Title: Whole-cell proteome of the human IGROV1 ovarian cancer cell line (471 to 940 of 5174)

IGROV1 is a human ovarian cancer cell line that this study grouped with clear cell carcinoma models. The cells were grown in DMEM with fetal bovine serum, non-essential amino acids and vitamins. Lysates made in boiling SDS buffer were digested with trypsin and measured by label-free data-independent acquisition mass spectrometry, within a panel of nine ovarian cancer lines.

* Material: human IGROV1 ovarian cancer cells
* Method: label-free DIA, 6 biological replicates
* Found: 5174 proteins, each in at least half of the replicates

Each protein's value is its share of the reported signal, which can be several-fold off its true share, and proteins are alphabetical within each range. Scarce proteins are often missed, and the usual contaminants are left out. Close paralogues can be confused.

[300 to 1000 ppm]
* ALDH7A1
* ARPC5
* DAP3
* HSPA4
* PSMD8
* RPS29
* VDAC3

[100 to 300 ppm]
* AARS1
* ACADM
* ACAT1
* ACO2
* ACTG1
* ACTN1
* ACTR2
* ACTR3
* ADH5
* ADISSP
* ADK
* ADRM1
* ADSS2
* AGRN
* AIMP1
* AIMP2
* AK1
* AKR1A1
* AKR1B1
* ALCAM
* ALDH18A1
* ALDH9A1
* ALDOC
* ALPP
* AMPD2
* ANP32E
* ANXA11
* ANXA6
* AP2B1/AP1B1
* AP2M1
* AP3B1
* APEH
* APMAP
* APRT
* ARCN1
* ARF1
* ARL3
* ARMT1
* ARPC1B
* ARPC2
* ASRGL1
* ATP2A2
* ATP5ME
* ATP5PB
* ATP5PD
* BACC1
* BAG6
* BCAP31
* BLVRB
* BUB3
* C1QBP
* CAP1
* CAPN1
* CAST
* CAT
* CBR1
* CBX1
* CCAR2
* CCDC6
* CDC37
* CDV3
* CFL2
* CHERP
* CIRBP
* CKAP5
* CLIC4
* CLINT1
* CLTA
* CLTCL1/CLTC
* CNDP2
* CNN2
* CNN3
* CNOT1
* CNPY2
* COL18A1
* COLGALT1
* COPB1
* COPB2
* COTL1
* COX5A
* CPNE3
* CPSF6
* CPSF7
* CRELD2
* CSDE1
* CSNK2B
* CTNND1
* CTTN
* CUTA
* CYCS
* CYRIB
* DAD1
* DAZAP1
* DBI
* DCTN2
* DCXR
* DDAH2
* DDT
* DDX1
* DDX19A/DDX19B
* DDX6
* DHCR7
* DHFR
* DLAT
* DLST
* DNAJC8
* DNM1L
* DNM2
* DPY30
* DPYSL5
* DRG1
* DSP
* DSTN
* DUT
* DYNC1H1
* DYNLL1/DYNLL2
* EDF1
* EFTUD2
* EHD4
* EIF2S1
* EIF3A
* EIF3B
* EIF3C
* EIF3F
* EIF3H
* EIF3J
* EIF3K
* EIF4A2
* EIF4G1
* EIF5
* EIF5B
* EIF6
* ELAVL1
* ELOB
* EPS8L2
* ERLIN2
* ESYT1
* ESYT2
* ETFA
* ETHE1
* FAM98B
* FARSB
* FBXL6
* FDPS
* FDXR
* FH
* FKBP2
* FLNC
* FTSJ3
* FUBP1
* GARS1
* GART
* GCLM
* GCN1
* GCSH
* GET3
* GFPT1
* GGH
* GLOD4
* GLRX3
* GMPS
* GNA13
* GNAI1
* GNAS
* GNB1
* GNL3
* GNPDA1
* GNS
* GOT1
* GPX4
* GSS
* GSTM3
* GTPBP4
* H1-10
* HACD3
* HADHA
* HARS1
* HAT1
* HCFC1
* HINT2
* HLTF
* HM13
* HMGB2
* HMGCS1
* HNRNPA0
* HNRNPF
* HNRNPH3
* HNRNPR
* HNRNPUL1
* HP1BP3
* HSD17B10
* HSD17B4
* HSPA1L
* HSPH1
* HYOU1
* IARS1
* IARS2
* IDE
* IDH2
* IGF2BP1
* IGF2BP2
* IMMT
* IPO5
* IQGAP1
* ISYNA1
* ITGB1
* ITPA
* JPT2
* KIF5B
* KPNA2
* KPNA3
* KRT18
* KRT8
* L1CAM
* LAMC1
* LAMP1
* LAMP2
* LARP1
* LARS1
* LBR
* LMAN1
* LMAN2
* LONP1
* LRRC40
* LSM2
* LSM7
* LTA4H
* LYPLA1
* MAL2
* MAPK1
* MARS1
* MAT2A
* MATR3
* MCM4
* MCM6
* MCU
* MESD
* MGST2
* MKI67
* MOGS
* MPST
* MRPL12
* MRTO4
* MTCH2
* MTPN
* MYADM
* MYG1
* MYH10
* MYO1C
* NAP1L1
* NAP1L4
* NAT10
* NCAM1
* NDUFB11
* NDUFS1
* NDUFV2
* NEDD8
* NELFE
* NHERF1
* NIBAN2
* NIPSNAP2
* NLN
* NOP56
* NOP58
* NOS1
* NPEPPS
* NQO1
* NSDHL
* NSFL1C
* NUDC
* NUDT21
* NUDT5
* NUMA1
* NUP107
* NUP93
* OTUB1
* P4HA1
* PAFAH1B1
* PAFAH1B2
* PAK2
* PDCD6IP
* PDCL3
* PDHA1
* PDHB
* PDXK
* PFKM
* PFN2
* PGAM5
* PGLS
* PGM3
* PGP
* PHF5A
* PIP4K2C
* PLEC
* PLIN3
* PLOD1
* PLPBP
* PLS3
* PPAT
* PPP1CA
* PPP1CC/PPP1CA/PPP1CB
* PPP1R12A
* PQBP1
* PRMT5
* PRPF19
* PRPF6
* PRPF8
* PSIP1
* PSMA5
* PSMB4
* PSMB5
* PSMC3
* PSMC5
* PSMC6
* PSMD1
* PSMD13
* PSMD14
* PSMD2
* PSMD3
* PSMD4
* PSMD5
* PSMD6
* PTK2
* PTMS
* PUF60
* PYGL
* QARS1
* RAB11B
* RAB18
* RAB2A/RAB2B
* RAB33B
* RAB5C
* RAB7A
* RAC1
* RAC3/RAC1
* RAD23A
* RAD23B
* RANBP3
* RARS1
* RBM12
* RBM14
* RBM39
* RBMS2
* RBMX
* RCN1
* RDH14
* RNH1
* RNPEP
* RPA1
* RPL35A
* RPL36A
* RPL37A
* RPS10
* RPS20
* RRBP1
* RRM1
* RRP9
* RSL1D1
* RTCB
* RTRAF
* RUVBL1
* RUVBL2
* SAFB
* SAR1A
* SCEL
* SDC2
* SEC11A
* SEC16A
* SEC61B
* SEPTIN9
* SF1
* SF3B2
* SF3B3
* SH3BGRL
* SKP1
* SLC25A1
* SLC25A10
* SLC25A11
* SLC25A13
* SLC25A24
* SLC25A4
* SLC25A6
* SLC2A1
* SLC3A2
* SMARCA5
* SMC1A
* SMC5
* SNRNP200
* SNRNP40
* SNRPA1
* SNRPB
* SNRPB2
* SNRPD1
* SNRPE
* SNRPF
* SPTBN1
* SRI
* SRP14
* SRSF11
* SRSF2
* SRSF9
* SSBP1
* SSR4
* STAT3
* SUCLA2
* SUCLG1
* SUGT1
* SUPT16H
* SYPL1
* TALDO1
* TAOK3
* TARS1
* TBCA
* TCF25
* TCOF1
* TES
* TFG
* THRAP3
* TIA1/TIAL1
* TLN1
* TM9SF3
* TMED7
* TMEM97
* TMOD3
* TMPO
* TMX1
* TNPO2/TNPO1
* TOMM34
* TOMM40
* TOP1
* TOP2A
* TP53BP1
* TPM1
* TPM3
* TPR
* TRMT112
* UBAP2L
* UBE2K
* UBE2L3
* UBTF
* UCHL5
* UGDH
* UGGT1
* UMPS
* UQCRC1
* UQCRC2
* UQCRFS1
* USP14
* USP39
* USP5
* VAPA
* VARS2
* VAV2
* VMA21
* VPS26A
* WARS1
* WDR43
* WDR77
* XPO7
* XRN2
* YARS1
* ZNF207
* ZYX